NFYC, Nuclear transcription factor Y subunit gamma, Homo sapiens (entries 1 to 240 of 480)

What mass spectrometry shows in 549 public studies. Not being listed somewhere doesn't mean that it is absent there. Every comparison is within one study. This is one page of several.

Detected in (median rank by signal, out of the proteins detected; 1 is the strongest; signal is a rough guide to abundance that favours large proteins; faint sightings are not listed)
  medulloblastoma tumor: no. 920 of 8300 (1 study)
  iPSC-derived dopaminergic neurons: no. 1300 of 8800 (1 study)
  prostate cancer cells: no. 1800 of 9600 (1 study)
  medulloblastoma: no. 1600 of 7700 (2 studies, 880 to 2300)
  skin tumor: no. 1500 of 6500 (1 study)
  Merkel cell carcinoma xenograft tumor (Homo sapiens with Mus musculus): no. 1900 of 11000 (1 study)
  neurons: no. 1400 of 5800 (1 study)
  neural progenitor cells: no. 1600 of 7300 (3 studies, 1500 to 3500)
  QBI-293 cells: no. 1600 of 7000 (1 study)
  EBC-1 cells: no. 1700 of 7100 (1 study)
  double-positive cells: no. 1500 of 5800 (1 study)
  mammary xenograft tumor (Homo sapiens with Mus musculus): no. 1800 of 8100 (1 study)
  trophectoderm-like cells: no. 2000 of 8600 (1 study)
  IMR-90 cells: no. 1800 of 7500 (1 study)
  Flp-In 293 cells: no. 1900 of 7700 (1 study)
  LP-1 cells: no. 2000 of 8100 (1 study)
  HEK293 Flp-In cells: no. 2100 of 8400 (1 study)
  MAST109 cells: no. 2100 of 8700 (1 study)
  epidermis: no. 1200 of 2600 (1 study)
  iPSC-derived podocytes: no. 1300 of 3400 (1 study)
  NCI-H23 cells: no. 1800 of 6100 (2 studies, 1600 to 2100)
  VL-17A cells: no. 1800 of 6100 (1 study)
  HCT-15 cells: no. 1800 of 5900 (2 studies, 570 to 3000)
  KCNR cells: no. 2200 of 8700 (1 study)
  OPM-2 cells: no. 2100 of 8100 (1 study)
  Mast97 cells: no. 2300 of 8700 (1 study)
  pancreas: no. 2000 of 6300 (2 studies, 1600 to 2400)
  chronic lymphocytic leukemia cells: no. 1600 of 3800 (3 studies, 830 to 2100)
  hematopoietic stem cells: no. 1500 of 3500 (1 study)
  HAP1 cells: no. 2200 of 7100 (11 studies, middle half 1700 to 2800)
  mammary epithelial and breast cancer cell lines: no. 1700 of 4300 (1 study)
  HEL cells: no. 1900 of 5500 (1 study)
  induced pluripotent stem cells: no. 2300 of 7800 (11 studies, middle half 2000 to 2800)
  frontal lobe: no. 1500 of 3000 (1 study)
  MV4-11 cells: no. 2200 of 6700 (5 studies, 2200 to 3800)
  OCI cells: no. 1500 of 2900 (1 study)
  pluripotent stem cells: no. 2100 of 5600 (1 study)
  rectal cancer: no. 1800 of 4000 (1 study)
  thymus: no. 1600 of 3100 (1 study)
  SupT1 cells: no. 1400 of 2300 (1 study)
  AML blasts: no. 2200 of 5800 (2 studies, 1300 to 3000)
  CD4+ T cells: no. 2500 of 7700 (2 studies, 2300 to 2700)
  SW480 cells: no. 2500 of 7900 (5 studies, 1400 to 3600)
  Jurkat cells: no. 2300 of 6700 (10 studies, middle half 1900 to 3300)
  vertebra: no. 2200 of 5700 (1 study)
  MelJuSo cells: no. 2400 of 6700 (1 study)
  LPS141 cells: no. 2400 of 6600 (1 study)
  CD8+ CAR-T cells: no. 2400 of 6400 (1 study)
  HCC1937 cells: no. 1900 of 4100 (1 study)
  imBMEP-A cells: no. 1800 of 3500 (1 study)
  SW1463 cells: no. 2800 of 8600 (1 study)
  mobilized peripheral blood CD34+ cells: no. 2700 of 8300 (1 study)
  NCI-H660 cells: no. 2900 of 9500 (1 study)
  CD34+ hematopoietic stem/progenitor cells: no. 2500 of 7000 (1 study)
  UM-UC-3 cells: no. 1700 of 3100 (1 study)
  T-ALL cells: no. 2600 of 7500 (1 study)
  SW620 cells: no. 2600 of 7200 (2 studies, 2400 to 2700)
  exocrine pancreas: no. 2300 of 5800 (2 studies, 1900 to 2700)
  leukemic stem/progenitor cells: no. 2700 of 7800 (1 study)
  T cells: no. 2000 of 4200 (2 studies, 1400 to 2600)
  BeWo b30 cells: no. 2000 of 4000 (1 study)
  KM12 cells: no. 2600 of 6700 (1 study)
  NALM-6 cells: no. 2900 of 8100 (1 study)
  MD55A3 cells: no. 2800 of 7700 (1 study)
  naive T cells: no. 2300 of 5400 (1 study)
  MOLT-4 cells: no. 2400 of 5600 (2 studies, 2200 to 2500)
  C1R cells: no. 1500 of 2200 (1 study)
  MCF-7 cells: no. 2600 of 6600 (15 studies, middle half 2200 to 3100)
  SH-SY5Y cells: no. 2800 of 7500 (11 studies, middle half 2100 to 3400)
  iPSC-derived midbrain progenitor cells: no. 2600 of 6700 (1 study)
  lymphoma cell lines: no. 3100 of 9100 (1 study)
  Ramos cells: no. 2600 of 6600 (1 study)
  umbilical cord blood: no. 1500 of 2200 (1 study)
  CD4+CCR6+ T cells: no. 2300 of 5000 (1 study)
  DAOY cells: no. 2500 of 5900 (2 studies, 1800 to 3300)
  IGROV1 cells: no. 2400 of 5200 (1 study)
  Ewing sarcoma xenograft tumors (Homo sapiens with Mus musculus): no. 2500 of 5600 (1 study)
  embryonic stem cells: no. 3000 of 8100 (4 studies, 1600 to 3500)
  THP-1 cells: no. 2500 of 5900 (11 studies, middle half 2100 to 2900)
  cardiac organoids: no. 2700 of 6600 (1 study)
  pericytes (Homo sapiens with Severe acute respiratory syndrome coronavirus 2): no. 2700 of 6500 (1 study)
  RT-112 cells: no. 1700 of 2600 (1 study)
  MM.1S cells: no. 2700 of 6400 (6 studies, 1800 to 3700)
  skull: no. 2200 of 4200 (2 studies, 2000 to 2300)
  H460 cells: no. 2700 of 6500 (1 study)
  HEK293T cells: no. 2800 of 7100 (19 studies, middle half 2400 to 3300)
  pancreatic islets: no. 2800 of 6900 (1 study)
  HEK293 cells: no. 2900 of 7100 (30 studies, middle half 2300 to 3400)
  AC16 cells: no. 2700 of 6500 (2 studies, 2500 to 3000)
  DLD-1 cells: no. 3000 of 7800 (4 studies, 1800 to 4500)
  CD4+ CAR-T cells: no. 2400 of 5100 (1 study)
  ventricular zone: no. 1700 of 2600 (1 study)
  HMC3 cells: no. 3100 of 8100 (2 studies, 1800 to 4300)
  choroid plexus organoids: no. 2700 of 6300 (1 study)
  liver: no. 2700 of 5900 (2 studies, 1000 to 4300)
  ovarian tumor: no. 3000 of 7300 (3 studies, 2300 to 4100)
  neutrophils: no. 2400 of 5000 (1 study)
  regulatory T cells: no. 1900 of 3100 (1 study)
  tumor pericytes: no. 2600 of 5600 (1 study)
  LNCaP cells: no. 2800 of 6600 (3 studies, 2200 to 3600)
  AMO-1 cells: no. 2200 of 3900 (2 studies, 1300 to 3100)
  SEM cells: no. 3100 of 8100 (1 study)
  pericytes (Homo sapiens with Human immunodeficiency virus 1 with Severe acute respiratory syndrome coronavirus 2): no. 2800 of 6500 (1 study)
  Panc 10.05 cells: no. 2600 of 5500 (1 study)
  breast tumor: no. 2400 of 4900 (3 studies, 1800 to 3500)
  BE(2)-C cells: no. 3000 of 7400 (1 study)
  H1299 cells: no. 3000 of 7300 (3 studies, 2000 to 3200)
  SK-N-BE(2) cells: no. 2800 of 6600 (2 studies, 2300 to 3400)
  neural stem cells: no. 3200 of 8400 (2 studies, 2200 to 4300)
  lung: no. 3300 of 8800 (3 studies, 3200 to 4600)
  blood neutrophils: no. 2300 of 4000 (6 studies, 1400 to 3200)
  pelvis bone marrow: no. 2600 of 5500 (1 study)
  HPB-ALL cells: no. 2000 of 3200 (1 study)
  LS180 cells: no. 3700 of 11000 (1 study)
  melanoma cells: no. 2800 of 6100 (2 studies, 2300 to 3300)
  HPAF-II cells: no. 2500 of 4900 (1 study)
  iPSC-derived neuronal cells: no. 3100 of 7600 (1 study)
  AML cells: no. 2800 of 6000 (3 studies, 2700 to 4500)
  Calu-3 cells: no. 3100 of 7400 (2 studies, 2700 to 3600)
  Capan-2 cells: no. 2500 of 4900 (1 study)
  iPSC-derived cardiomyocyte differentiation culture: no. 2400 of 4400 (1 study)
  2102Ep cells: no. 2100 of 3200 (1 study)
  conventional CD4+ T cells: no. 2000 of 3000 (1 study)
  Kasumi-1 cells: no. 2500 of 4500 (1 study)
  BT-474 cells: no. 3300 of 8000 (2 studies, 3000 to 3600)
  peripheral blood leukemia cells: no. 2800 of 5600 (3 studies, 2800 to 3200)
  memory T cells: no. 2700 of 5500 (1 study)
  OCI-AML2 cells: no. 2500 of 4400 (1 study)
  cerebral organoids: no. 3000 of 6500 (6 studies, 1400 to 4400)
  NIH:OVCAR-3 cells: no. 2600 of 4900 (1 study)
  telencephalic organoids: no. 2800 of 5900 (1 study)
  cervical squamous cell carcinoma cells: no. 3000 of 6300 (1 study)
  pelvis: no. 2700 of 5400 (1 study)
  KARPAS-45 cells: no. 2200 of 3400 (1 study)
  HSC-6 cells: no. 2100 of 3200 (1 study)
  CD8+ T cell clones: no. 2000 of 2800 (1 study)
  CD3+ T cells: no. 2100 of 3100 (1 study)
  brain organoids (Homo sapiens with Oropouche virus): no. 2700 of 5200 (1 study)
  OVCAR-3 cells: no. 3500 of 8700 (2 studies, 2300 to 4700)
  LOUCY cells: no. 2300 of 3600 (1 study)
  K562 cells: no. 3200 of 6900 (16 studies, middle half 2700 to 3300)
  MOLM-13 cells: no. 3300 of 7600 (2 studies, 2900 to 3700)
  A549-ACE2 cells: no. 2700 of 5100 (1 study)
  LNCaP AI cells: no. 3100 of 6700 (1 study)
  dermal microvascular endothelial cells: no. 3200 of 6700 (2 studies, 3100 to 3200)
  colorectal tumor: no. 3500 of 8000 (2 studies, 3300 to 3600)
  SNU-423 cells: no. 3100 of 6600 (1 study)
  A375 cells: no. 3200 of 6800 (7 studies, 2700 to 4000)
  D283 Med cells: no. 3800 of 9600 (1 study)
  H441 cells: no. 3400 of 7700 (2 studies, 3300 to 3600)
  HT-29 cells: no. 3600 of 8300 (4 studies, 3300 to 4200)
  pancreatic neuroendocrine neoplasm: no. 3300 of 7000 (1 study)
  IMR-32 cells: no. 2200 of 3200 (1 study)
  PNT1A cells: no. 2800 of 5300 (1 study)
  HPNE cells: no. 2800 of 4900 (1 study)
  CCRF-CEM cells: no. 2400 of 3600 (1 study)
  H9 embryonic stem cells: no. 2600 of 4600 (1 study)
  Hs 578T cells: no. 2900 of 5500 (1 study)
  SK-OV-3 cells: no. 2500 of 3900 (1 study)
  OECM-1 cells: no. 3200 of 6700 (1 study)
  1321N1 cells: no. 4100 of 11000 (1 study)
  A549-ACE2 cells (Homo sapiens with Severe acute respiratory syndrome coronavirus 2): no. 2800 of 5200 (1 study)
  P12-ICHIKAWA cells: no. 2300 of 3300 (1 study)
  pericytes: no. 3200 of 6500 (1 study)
  HCT116 cells: no. 3200 of 6700 (16 studies, middle half 2900 to 3900)
  bone marrow plasma cells: no. 3100 of 5900 (1 study)
  A2780 cells: no. 3400 of 7300 (3 studies, 1300 to 3400)
  U-87 MG cells: no. 3500 of 7900 (2 studies, 2600 to 4500)
  Huh7 cells: no. 3500 of 7600 (7 studies, 2400 to 5400)
  NCI-H1650 cells: no. 2300 of 3300 (1 study)
  ALL-SIL cells: no. 2300 of 3300 (1 study)
  BT-20 cells: no. 3600 of 8100 (1 study)
  colorectal adenoma: no. 2900 of 5200 (2 studies, 2700 to 3100)
  induced neurons: no. 3500 of 7600 (3 studies, 1300 to 4000)
  embryoid bodies: no. 3400 of 7200 (1 study)
  A549 cells (Homo sapiens with Simian adenovirus Y25 with Severe acute respiratory syndrome coronavirus 2): no. 3200 of 6400 (1 study)
  T47D cells: no. 3100 of 5900 (3 studies, 1400 to 3900)
  aortic endothelial cells: no. 3700 of 8600 (1 study)
  RS4;11 cells: no. 3100 of 5800 (1 study)
  A549 cells (Homo sapiens with Influenza A virus): no. 3700 of 8600 (3 studies, 2900 to 4600)
  22Rv1 cells: no. 2900 of 5200 (5 studies, 1100 to 3200)
  colon goblet cells: no. 3300 of 6800 (1 study)
  NT2-D1 cells: no. 2800 of 5000 (1 study)
  U1 cells (Homo sapiens with Human immunodeficiency virus 1): no. 3200 of 6400 (1 study)
  HT-1080 cells: no. 3300 of 6600 (4 studies, 2700 to 3800)
  iPSC-derived cardiomyocytes: no. 3300 of 6500 (3 studies, 3000 to 4000)
  TEX cells: no. 3300 of 6800 (1 study)
  HFF-1 cells: no. 3400 of 7200 (2 studies, 3200 to 3700)
  testis: no. 3100 of 5700 (1 study)
  DU145 cells: no. 3200 of 6200 (2 studies, 3000 to 3400)
  kidney organoids: no. 2400 of 3500 (1 study)
  U2OS cells: no. 3400 of 7000 (10 studies, middle half 2800 to 4100)
  iPSC-derived astrocytes (Homo sapiens with JC polyomavirus): no. 3500 of 7600 (1 study)
  PEER cells: no. 2400 of 3400 (1 study)
  MDA-MB-468 cells: no. 3300 of 6700 (3 studies, 2000 to 3600)
  stem cell-derived cerebral organoids: no. 3000 of 5600 (1 study)
  cortical organoids: no. 2800 of 4800 (3 studies, 2300 to 3100)
  MEG-01 cells: no. 3500 of 7400 (1 study)
  PSN1 cells: no. 3900 of 8900 (1 study)
  A673 cells: no. 3300 of 6300 (1 study)
  THP-1 macrophages: no. 3000 of 5500 (7 studies, 1100 to 4200)
  gastric cancer cell lines: no. 3500 of 7500 (1 study)
  GSC456 glioblastoma stem cells: no. 3400 of 7000 (1 study)
  iPSC-derived neurons: no. 3500 of 7500 (4 studies, 1400 to 5100)
  iPSC-derived midbrain dopaminergic neurons: no. 3400 of 6800 (2 studies, 2900 to 3800)
  skin fibroblasts: no. 3500 of 7300 (2 studies, 2800 to 4200)
  VCaP cells: no. 3300 of 6300 (2 studies, 2600 to 3900)
  proximal tubular epithelial cells: no. 3300 of 6400 (1 study)
  HMy2.C1R cells: no. 3600 of 7700 (1 study)
  Calu-3 cells (Homo sapiens with Severe acute respiratory syndrome coronavirus 2): no. 3600 of 7400 (3 studies, 2800 to 4500)
  SD-1 cells: no. 3100 of 5700 (1 study)
  PC-3 cells: no. 3500 of 7200 (6 studies, 1600 to 4400)
  peripheral blood leukocytes: no. 2700 of 4100 (1 study)
  peripheral blood AML blasts: no. 3100 of 5500 (1 study)
  dermal fibroblasts: no. 3600 of 7200 (2 studies, 3100 to 4100)
  Caco-2 cells: no. 3500 of 6800 (3 studies, 3000 to 3600)
  hTERT RPE-1 cells: no. 3700 of 7800 (2 studies, 2700 to 4800)
  iPSC-derived macrophages: no. 4000 of 9100 (1 study)
  ARPE-19 cells: no. 3900 of 8300 (1 study)
  SNU-C5 cells: no. 3800 of 8000 (1 study)
  BJ-5ta cells: no. 3400 of 6400 (1 study)
  LS1034 cells: no. 3800 of 7900 (1 study)
  GP2d cells: no. 3400 of 6200 (1 study)
  skin organoid epidermis: no. 3600 of 7100 (1 study)
  AGS cells: no. 3100 of 5300 (3 studies, 2500 to 3700)
  cancer cell lines: no. 3500 of 6600 (1 study)
  peripheral blood mononuclear cells: no. 3300 of 6100 (4 studies, 1100 to 4000)
  patient-derived glioblastoma cells: no. 2700 of 4100 (1 study)
  U937 cells: no. 3500 of 6800 (2 studies, 3000 to 4100)
  iPSC-derived retinal pigment epithelium: no. 3700 of 7600 (1 study)
  A549 cells: no. 3700 of 7300 (15 studies, middle half 3200 to 4200)
  HFFF-TERT fibroblasts (Homo sapiens with human cytomegalovirus): no. 3300 of 5800 (1 study)
  prostate cancer organoids: no. 3600 of 7100 (1 study)
  CD34+ bone marrow cells: no. 2800 of 4100 (1 study)
  EGI-1 cells: no. 3300 of 5800 (1 study)
  cardiac endothelial cells: no. 4000 of 8400 (1 study)
  brain endothelial cells: no. 4000 of 8500 (1 study)
  iPSC-derived cardiac cells: no. 3600 of 6800 (1 study)
  WaGa cells (Homo sapiens with Merkel cell polyomavirus): no. 2800 of 4200 (1 study)
  iPSC-derived neural cells: no. 4000 of 8300 (1 study)